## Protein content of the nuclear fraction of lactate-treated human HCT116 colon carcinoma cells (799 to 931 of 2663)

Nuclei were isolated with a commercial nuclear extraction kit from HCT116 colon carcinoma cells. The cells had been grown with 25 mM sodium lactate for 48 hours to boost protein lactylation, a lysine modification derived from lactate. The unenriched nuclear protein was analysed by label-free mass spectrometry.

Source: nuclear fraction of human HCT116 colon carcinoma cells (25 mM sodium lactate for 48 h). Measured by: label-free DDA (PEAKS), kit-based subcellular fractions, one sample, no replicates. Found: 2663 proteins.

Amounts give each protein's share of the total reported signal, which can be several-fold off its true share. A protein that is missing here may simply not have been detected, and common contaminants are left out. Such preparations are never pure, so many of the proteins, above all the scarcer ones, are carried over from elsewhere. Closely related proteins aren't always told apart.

{"gene": "FARSA", "accession": "Q9Y285", "name": "Phenylalanine--tRNA ligase alpha subunit", "amount (ppm)": 110, "usual_location": "cytoplasm"}
{"gene": "H2BC20P", "accession": "Q6DN03", "name": "Putative histone H2B type 2-C", "amount (ppm)": 110, "usual_location": "nucleus and chromosome"}
{"gene": "H2BC19P", "accession": "Q6DRA6", "name": "Putative histone H2B type 2-D", "amount (ppm)": 110, "usual_location": "nucleus and chromosome"}
{"gene": "NDUFB6", "accession": "O95139", "name": "NADH dehydrogenase [ubiquinone] 1 beta subcomplex subunit 6", "amount (ppm)": 110, "usual_location": "mitochondrion"}
{"gene": "PPP2R1A", "accession": "P30153", "name": "Serine/threonine-protein phosphatase 2A 65 kDa regulatory subunit A alpha isoform", "amount (ppm)": 110, "usual_location": "cytoplasm and nucleus"}
{"gene": "SERPINH1", "accession": "P50454", "name": "Serpin H1", "amount (ppm)": 110, "usual_location": "endoplasmic reticulum"}
{"gene": "CSNK2B", "accession": "P67870", "name": "Casein kinase II subunit beta", "amount (ppm)": 110, "usual_location": "nucleus"}
{"gene": "DYNC1H1", "accession": "Q14204", "name": "Cytoplasmic dynein 1 heavy chain 1", "amount (ppm)": 100, "usual_location": "cytoplasm and cytoskeleton"}
{"gene": "POLR2C", "accession": "P19387", "name": "DNA-directed RNA polymerase II subunit RPB3", "amount (ppm)": 100, "usual_location": "nucleus"}
{"gene": "MGST3", "accession": "O14880", "name": "Glutathione S-transferase 3, mitochondrial", "amount (ppm)": 100, "usual_location": "mitochondrion"}
{"gene": "YWHAZ", "accession": "P63104", "name": "14-3-3 protein zeta/delta", "amount (ppm)": 100, "usual_location": "cytoplasm and melanosome"}
{"gene": "ATP2A2", "accession": "P16615", "name": "Sarcoplasmic/endoplasmic reticulum calcium ATPase 2", "amount (ppm)": 100, "usual_location": "endoplasmic reticulum and sarcoplasmic reticulum membrane"}
{"gene": "RBM34", "accession": "P42696", "name": "RNA-binding protein 34", "amount (ppm)": 100, "usual_location": "nucleus and nucleolus"}
{"gene": "NARS1", "accession": "O43776", "name": "Asparagine--tRNA ligase, cytoplasmic", "amount (ppm)": 100, "usual_location": "cytoplasm"}
{"gene": "CDK11B", "accession": "P21127", "name": "Cyclin-dependent kinase 11B", "amount (ppm)": 100, "usual_location": "cytoplasm and nucleus"}
{"gene": "RBM42", "accession": "Q9BTD8", "name": "RNA-binding protein 42", "amount (ppm)": 100, "usual_location": "nucleus and cytoplasm"}
{"gene": "AP2A1", "accession": "O95782", "name": "AP-2 complex subunit alpha-1", "amount (ppm)": 100, "usual_location": "cell membrane and membrane"}
{"gene": "PLOD1", "accession": "Q02809", "name": "Procollagen-lysine,2-oxoglutarate 5-dioxygenase 1", "amount (ppm)": 100, "usual_location": "rough endoplasmic reticulum membrane"}
{"gene": "CAVIN1", "accession": "Q6NZI2", "name": "Caveolae-associated protein 1", "amount (ppm)": 100, "usual_location": "membrane and caveola"}
{"gene": "DHCR24", "accession": "Q15392", "name": "Delta(24)-sterol reductase", "amount (ppm)": 100, "usual_location": "endoplasmic reticulum and Golgi"}
{"gene": "FAU", "accession": "P62861", "name": "Ubiquitin-like FUBI-ribosomal protein eS30 fusion protein", "amount (ppm)": 100, "usual_location": "cytoplasm and nucleus"}
{"gene": "HNRNPLL", "accession": "Q8WVV9", "name": "Heterogeneous nuclear ribonucleoprotein L-like", "amount (ppm)": 100, "usual_location": ""}
{"gene": "MRPL1", "accession": "Q9BYD6", "name": "Large ribosomal subunit protein uL1m", "amount (ppm)": 100, "usual_location": "mitochondrion"}
{"gene": "GTF2F1", "accession": "P35269", "name": "General transcription factor IIF subunit 1", "amount (ppm)": 100, "usual_location": "nucleus"}
{"gene": "AIFM1", "accession": "O95831", "name": "Apoptosis-inducing factor 1, mitochondrial", "amount (ppm)": 100, "usual_location": "mitochondrion and cytoplasm"}
{"gene": "NCBP3", "accession": "Q53F19", "name": "Nuclear cap-binding protein subunit 3", "amount (ppm)": 100, "usual_location": "nucleus and cytoplasm"}
{"gene": "ATP5MF", "accession": "P56134", "name": "ATP synthase F(0) complex subunit f, mitochondrial", "amount (ppm)": 99, "usual_location": "mitochondrion"}
{"gene": "SUZ12", "accession": "Q15022", "name": "Polycomb protein SUZ12", "amount (ppm)": 99, "usual_location": "nucleus"}
{"gene": "CAV1", "accession": "Q03135", "name": "Caveolin-1", "amount (ppm)": 99, "usual_location": "Golgi and cell membrane"}
{"gene": "RAD23B", "accession": "P54727", "name": "UV excision repair protein RAD23 homolog B", "amount (ppm)": 99, "usual_location": "nucleus and cytoplasm"}
{"gene": "UBA52", "accession": "P62987", "name": "Ubiquitin-ribosomal protein eL40 fusion protein", "amount (ppm)": 98, "usual_location": "cytoplasm and nucleus"}
{"gene": "CISD2", "accession": "Q8N5K1", "name": "CDGSH iron-sulfur domain-containing protein 2", "amount (ppm)": 98, "usual_location": "endoplasmic reticulum and mitochondrion"}
{"gene": "CCT6A", "accession": "P40227", "name": "T-complex protein 1 subunit zeta", "amount (ppm)": 97, "usual_location": "cytoplasm"}
{"gene": "RPS15", "accession": "P62841", "name": "Small ribosomal subunit protein uS19", "amount (ppm)": 97, "usual_location": "cytoplasm"}
{"gene": "EMC1", "accession": "Q8N766", "name": "ER membrane protein complex subunit 1", "amount (ppm)": 96, "usual_location": "endoplasmic reticulum"}
{"gene": "ZC3H18", "accession": "Q86VM9", "name": "Zinc finger CCCH domain-containing protein 18", "amount (ppm)": 96, "usual_location": "nucleus"}
{"gene": "CPSF4", "accession": "O95639", "name": "Cleavage and polyadenylation specificity factor subunit 4", "amount (ppm)": 96, "usual_location": "nucleus"}
{"gene": "NDUFA5", "accession": "Q16718", "name": "NADH dehydrogenase [ubiquinone] 1 alpha subcomplex subunit 5", "amount (ppm)": 96, "usual_location": "mitochondrion"}
{"gene": "KTN1", "accession": "Q86UP2", "name": "Kinectin", "amount (ppm)": 96, "usual_location": "endoplasmic reticulum"}
{"gene": "ATAD3A", "accession": "Q9NVI7", "name": "ATPase family AAA domain-containing protein 3A", "amount (ppm)": 96, "usual_location": "mitochondrion"}
{"gene": "TRAM1", "accession": "Q15629", "name": "Translocating chain-associated membrane protein 1", "amount (ppm)": 96, "usual_location": "endoplasmic reticulum"}
{"gene": "PSMD13", "accession": "Q9UNM6", "name": "26S proteasome non-ATPase regulatory subunit 13", "amount (ppm)": 95, "usual_location": ""}
{"gene": "NDUFS8", "accession": "O00217", "name": "NADH dehydrogenase [ubiquinone] iron-sulfur protein 8, mitochondrial", "amount (ppm)": 95, "usual_location": "mitochondrion"}
{"gene": "CHAF1A", "accession": "Q13111", "name": "Chromatin assembly factor 1 subunit A", "amount (ppm)": 95, "usual_location": "nucleus"}
{"gene": "CD44", "accession": "P16070", "name": "CD44 antigen", "amount (ppm)": 94, "usual_location": "cell membrane and cell projection"}
{"gene": "APOBEC3C", "accession": "Q9NRW3", "name": "DNA dC->dU-editing enzyme APOBEC-3C", "amount (ppm)": 94, "usual_location": "nucleus and cytoplasm"}
{"gene": "RAC1", "accession": "P63000", "name": "Ras-related C3 botulinum toxin substrate 1", "amount (ppm)": 94, "usual_location": "cell membrane and melanosome"}
{"gene": "SIN3A", "accession": "Q96ST3", "name": "Paired amphipathic helix protein Sin3a", "amount (ppm)": 94, "usual_location": "nucleus and nucleolus"}
{"gene": "BRI3BP", "accession": "Q8WY22", "name": "BRI3-binding protein", "amount (ppm)": 94, "usual_location": "mitochondrion"}
{"gene": "SLC25A6", "accession": "P12236", "name": "ADP/ATP translocase 3", "amount (ppm)": 93, "usual_location": "mitochondrion and membrane"}
{"gene": "MTA2", "accession": "O94776", "name": "Metastasis-associated protein MTA2", "amount (ppm)": 93, "usual_location": "nucleus"}
{"gene": "FAM120A", "accession": "Q9NZB2", "name": "Constitutive coactivator of PPAR-gamma-like protein 1", "amount (ppm)": 93, "usual_location": "cytoplasm and cell membrane"}
{"gene": "PPP1R10", "accession": "Q96QC0", "name": "Serine/threonine-protein phosphatase 1 regulatory subunit 10", "amount (ppm)": 93, "usual_location": "nucleus and chromosome"}
{"gene": "DNMT1", "accession": "P26358", "name": "DNA (cytosine-5)-methyltransferase 1", "amount (ppm)": 93, "usual_location": "nucleus"}
{"gene": "WDR5", "accession": "P61964", "name": "WD repeat-containing protein 5", "amount (ppm)": 92, "usual_location": "nucleus"}
{"gene": "SRPRA", "accession": "P08240", "name": "Signal recognition particle receptor subunit alpha", "amount (ppm)": 92, "usual_location": "endoplasmic reticulum"}
{"gene": "HMGN3", "accession": "Q15651", "name": "High mobility group nucleosome-binding domain-containing protein 3", "amount (ppm)": 92, "usual_location": "nucleus"}
{"gene": "FAM169A", "accession": "Q9Y6X4", "name": "Soluble lamin-associated protein of 75 kDa", "amount (ppm)": 92, "usual_location": "nucleus"}
{"gene": "TCP1", "accession": "P17987", "name": "T-complex protein 1 subunit alpha", "amount (ppm)": 91, "usual_location": "cytoplasm and cytosol"}
{"gene": "FSAF1", "accession": "Q8NDD1", "name": "40S small subunit processome assembly factor 1", "amount (ppm)": 91, "usual_location": "chromosome and nucleus"}
{"gene": "HYOU1", "accession": "Q9Y4L1", "name": "Hypoxia up-regulated protein 1", "amount (ppm)": 91, "usual_location": "endoplasmic reticulum"}
{"gene": "ZNF687", "accession": "Q8N1G0", "name": "Zinc finger protein 687", "amount (ppm)": 91, "usual_location": "cytoplasm and nucleus"}
{"gene": "DHX37", "accession": "Q8IY37", "name": "Probable ATP-dependent RNA helicase DHX37", "amount (ppm)": 91, "usual_location": "nucleus and nucleolus"}
{"gene": "GTF3C4", "accession": "Q9UKN8", "name": "General transcription factor 3C polypeptide 4", "amount (ppm)": 90, "usual_location": "nucleus"}
{"gene": "NDUFA13", "accession": "Q9P0J0", "name": "NADH dehydrogenase [ubiquinone] 1 alpha subcomplex subunit 13", "amount (ppm)": 89, "usual_location": "mitochondrion and nucleus"}
{"gene": "STT3B", "accession": "Q8TCJ2", "name": "Dolichyl-diphosphooligosaccharide--protein glycosyltransferase subunit STT3B", "amount (ppm)": 89, "usual_location": "endoplasmic reticulum"}
{"gene": "S100A9", "accession": "P06702", "name": "Protein S100-A9", "amount (ppm)": 89, "usual_location": "secreted and cytoplasm"}
{"gene": "MYO1D", "accession": "O94832", "name": "Unconventional myosin-Id", "amount (ppm)": 89, "usual_location": "cytoplasm and perikaryon"}
{"gene": "POP1", "accession": "Q99575", "name": "Ribonucleases P/MRP protein subunit POP1", "amount (ppm)": 89, "usual_location": "nucleus and nucleolus"}
{"gene": "EHMT2", "accession": "Q96KQ7", "name": "Histone-lysine N-methyltransferase EHMT2", "amount (ppm)": 88, "usual_location": "nucleus and chromosome"}
{"gene": "GCN1", "accession": "Q92616", "name": "Stalled ribosome sensor GCN1", "amount (ppm)": 88, "usual_location": "cytoplasm"}
{"gene": "SEC61G", "accession": "P60059", "name": "Protein transport protein Sec61 subunit gamma", "amount (ppm)": 87, "usual_location": "endoplasmic reticulum"}
{"gene": "SEC11A", "accession": "P67812", "name": "Signal peptidase complex catalytic subunit SEC11A", "amount (ppm)": 87, "usual_location": "endoplasmic reticulum"}
{"gene": "JUNB", "accession": "P17275", "name": "Transcription factor JunB", "amount (ppm)": 87, "usual_location": "nucleus"}
{"gene": "NDUFAB1", "accession": "O14561", "name": "Acyl carrier protein, mitochondrial", "amount (ppm)": 87, "usual_location": "mitochondrion"}
{"gene": "RPS21", "accession": "P63220", "name": "Small ribosomal subunit protein eS21", "amount (ppm)": 87, "usual_location": "cytoplasm and cytosol"}
{"gene": "TEAD1", "accession": "P28347", "name": "Transcriptional enhancer factor TEF-1", "amount (ppm)": 87, "usual_location": "nucleus"}
{"gene": "EIF2AK2", "accession": "P19525", "name": "Interferon-induced, double-stranded RNA-activated protein kinase", "amount (ppm)": 87, "usual_location": "cytoplasm and nucleus"}
{"gene": "ISY1", "accession": "Q9ULR0", "name": "Pre-mRNA-splicing factor ISY1 homolog", "amount (ppm)": 87, "usual_location": "nucleus"}
{"gene": "PCNA", "accession": "P12004", "name": "Proliferating cell nuclear antigen", "amount (ppm)": 86, "usual_location": "nucleus"}
{"gene": "NAP1L1", "accession": "P55209", "name": "Nucleosome assembly protein 1-like 1", "amount (ppm)": 86, "usual_location": "nucleus and melanosome"}
{"gene": "YBX3", "accession": "P16989", "name": "Y-box-binding protein 3", "amount (ppm)": 86, "usual_location": "cytoplasm and nucleus"}
{"gene": "PPIH", "accession": "O43447", "name": "Peptidyl-prolyl cis-trans isomerase H", "amount (ppm)": 86, "usual_location": "nucleus and cytoplasm"}
{"gene": "EPHA2", "accession": "P29317", "name": "Ephrin type-A receptor 2", "amount (ppm)": 85, "usual_location": "cell membrane and cell projection"}
{"gene": "BAZ1A", "accession": "Q9NRL2", "name": "Bromodomain adjacent to zinc finger domain protein 1A", "amount (ppm)": 85, "usual_location": "nucleus"}
{"gene": "MPHOSPH8", "accession": "Q99549", "name": "M-phase phosphoprotein 8", "amount (ppm)": 85, "usual_location": "nucleus and chromosome"}
{"gene": "MSH6", "accession": "P52701", "name": "DNA mismatch repair protein Msh6", "amount (ppm)": 84, "usual_location": "nucleus and chromosome"}
{"gene": "CLTA", "accession": "P09496", "name": "Clathrin light chain A", "amount (ppm)": 84, "usual_location": "cytoplasmic vesicle membrane and membrane"}
{"gene": "TOMM40", "accession": "O96008", "name": "Mitochondrial import receptor subunit TOM40 homolog", "amount (ppm)": 84, "usual_location": "mitochondrion"}
{"gene": "SUPT6H", "accession": "Q7KZ85", "name": "Transcription elongation factor SPT6", "amount (ppm)": 84, "usual_location": "nucleus"}
{"gene": "S100A13", "accession": "Q99584", "name": "Protein S100-A13", "amount (ppm)": 83, "usual_location": "cytoplasm and secreted"}
{"gene": "CMAS", "accession": "Q8NFW8", "name": "N-acylneuraminate cytidylyltransferase", "amount (ppm)": 83, "usual_location": "nucleus"}
{"gene": "ERLIN1", "accession": "O75477", "name": "Erlin-1", "amount (ppm)": 83, "usual_location": "endoplasmic reticulum"}
{"gene": "OCIAD1", "accession": "Q9NX40", "name": "OCIA domain-containing protein 1", "amount (ppm)": 82, "usual_location": "endosome"}
{"gene": "FSCN1", "accession": "Q16658", "name": "Fascin", "amount (ppm)": 82, "usual_location": "cytoplasm and cytosol"}
{"gene": "RBM19", "accession": "Q9Y4C8", "name": "Probable RNA-binding protein 19", "amount (ppm)": 82, "usual_location": "nucleus and nucleolus"}
{"gene": "SRSF4", "accession": "Q08170", "name": "Serine/arginine-rich splicing factor 4", "amount (ppm)": 82, "usual_location": "nucleus"}
{"gene": "CREB1", "accession": "P16220", "name": "Cyclic AMP-responsive element-binding protein 1", "amount (ppm)": 82, "usual_location": "nucleus"}
{"gene": "NFAT5", "accession": "O94916", "name": "Nuclear factor of activated T-cells 5", "amount (ppm)": 81, "usual_location": "nucleus and cytoplasm"}
{"gene": "TMCO1", "accession": "Q9UM00", "name": "Calcium load-activated calcium channel", "amount (ppm)": 81, "usual_location": "endoplasmic reticulum and Golgi"}
{"gene": "MCAT", "accession": "Q8IVS2", "name": "Malonyl-CoA-acyl carrier protein transacylase, mitochondrial", "amount (ppm)": 81, "usual_location": "mitochondrion"}
{"gene": "OSTC", "accession": "Q9NRP0", "name": "Oligosaccharyltransferase complex subunit OSTC", "amount (ppm)": 80, "usual_location": "endoplasmic reticulum and membrane"}
{"gene": "AKAP13", "accession": "Q12802", "name": "A-kinase anchor protein 13", "amount (ppm)": 80, "usual_location": "cytoplasm and cytosol"}
{"gene": "RBM5", "accession": "P52756", "name": "RNA-binding protein 5", "amount (ppm)": 80, "usual_location": "nucleus"}
{"gene": "EXOSC8", "accession": "Q96B26", "name": "Exosome complex component RRP43", "amount (ppm)": 80, "usual_location": "cytoplasm and nucleus"}
{"gene": "GNB2", "accession": "P62879", "name": "Guanine nucleotide-binding protein G(I)/G(S)/G(T) subunit beta-2", "amount (ppm)": 80, "usual_location": "cytoplasm and perinuclear region"}
{"gene": "NDUFS4", "accession": "O43181", "name": "NADH dehydrogenase [ubiquinone] iron-sulfur protein 4, mitochondrial", "amount (ppm)": 80, "usual_location": "mitochondrion"}
{"gene": "UHRF2", "accession": "Q96PU4", "name": "E3 ubiquitin-protein ligase UHRF2", "amount (ppm)": 80, "usual_location": "nucleus and chromosome"}
{"gene": "NACA", "accession": "Q13765", "name": "Nascent polypeptide-associated complex subunit alpha", "amount (ppm)": 80, "usual_location": "cytoplasm and nucleus"}
{"gene": "RPL29", "accession": "P47914", "name": "Large ribosomal subunit protein eL29", "amount (ppm)": 80, "usual_location": "cytoplasm"}
{"gene": "PNKP", "accession": "Q96T60", "name": "Bifunctional polynucleotide phosphatase/kinase", "amount (ppm)": 80, "usual_location": "nucleus and chromosome"}
{"gene": "RFC4", "accession": "P35249", "name": "Replication factor C subunit 4", "amount (ppm)": 80, "usual_location": "nucleus"}
{"gene": "PPP1CC", "accession": "P36873", "name": "Serine/threonine-protein phosphatase PP1-gamma catalytic subunit", "amount (ppm)": 80, "usual_location": "cytoplasm and nucleus"}
{"gene": "SLC25A11", "accession": "Q02978", "name": "Mitochondrial 2-oxoglutarate/malate carrier protein", "amount (ppm)": 79, "usual_location": "mitochondrion"}
{"gene": "DHX16", "accession": "O60231", "name": "Pre-mRNA-splicing factor ATP-dependent RNA helicase DHX16", "amount (ppm)": 79, "usual_location": "nucleus and nucleoplasm"}
{"gene": "SRP72", "accession": "O76094", "name": "Signal recognition particle subunit SRP72", "amount (ppm)": 79, "usual_location": "cytoplasm and endoplasmic reticulum"}
{"gene": "WDR55", "accession": "Q9H6Y2", "name": "WD repeat-containing protein 55", "amount (ppm)": 79, "usual_location": "nucleus and nucleolus"}
{"gene": "PPHLN1", "accession": "Q8NEY8", "name": "Periphilin-1", "amount (ppm)": 78, "usual_location": "nucleus and cytoplasm"}
{"gene": "ABT1", "accession": "Q9ULW3", "name": "Activator of basal transcription 1", "amount (ppm)": 78, "usual_location": "nucleus and nucleolus"}
{"gene": "INTS1", "accession": "Q8N201", "name": "Integrator complex subunit 1", "amount (ppm)": 78, "usual_location": "nucleus"}
{"gene": "STT3A", "accession": "P46977", "name": "Dolichyl-diphosphooligosaccharide--protein glycosyltransferase subunit STT3A", "amount (ppm)": 78, "usual_location": "endoplasmic reticulum"}
{"gene": "LSM4", "accession": "Q9Y4Z0", "name": "U6 snRNA-associated Sm-like protein LSm4", "amount (ppm)": 78, "usual_location": "nucleus"}
{"gene": "MGST1", "accession": "P10620", "name": "Microsomal glutathione S-transferase 1", "amount (ppm)": 77, "usual_location": "endoplasmic reticulum and mitochondrion"}
{"gene": "KIF2A", "accession": "O00139", "name": "Kinesin-like protein KIF2A", "amount (ppm)": 76, "usual_location": "cytoplasm and cytoskeleton"}
{"gene": "PPIL1", "accession": "Q9Y3C6", "name": "Peptidyl-prolyl cis-trans isomerase-like 1", "amount (ppm)": 76, "usual_location": "nucleus"}
{"gene": "TMPO", "accession": "P42166", "name": "Lamina-associated polypeptide 2, isoform alpha", "amount (ppm)": 76, "usual_location": "nucleus and chromosome"}
{"gene": "MBD1", "accession": "Q9UIS9", "name": "Methyl-CpG-binding domain protein 1", "amount (ppm)": 76, "usual_location": "nucleus and chromosome"}
{"gene": "NUP58", "accession": "Q9BVL2", "name": "Nucleoporin p58/p45", "amount (ppm)": 76, "usual_location": "nucleus and nuclear pore complex"}
{"gene": "NDUFA12", "accession": "Q9UI09", "name": "NADH dehydrogenase [ubiquinone] 1 alpha subcomplex subunit 12", "amount (ppm)": 76, "usual_location": "mitochondrion"}
{"gene": "PPIE", "accession": "Q9UNP9", "name": "Peptidyl-prolyl cis-trans isomerase E", "amount (ppm)": 74, "usual_location": "nucleus"}
{"gene": "NUP50", "accession": "Q9UKX7", "name": "Nuclear pore complex protein Nup50", "amount (ppm)": 74, "usual_location": "nucleus and nuclear pore complex"}
{"gene": "FDXR", "accession": "P22570", "name": "NADPH:adrenodoxin oxidoreductase, mitochondrial", "amount (ppm)": 74, "usual_location": "mitochondrion"}
{"gene": "NUCKS1", "accession": "Q9H1E3", "name": "Nuclear ubiquitous casein and cyclin-dependent kinase substrate 1", "amount (ppm)": 74, "usual_location": "nucleus and chromosome"}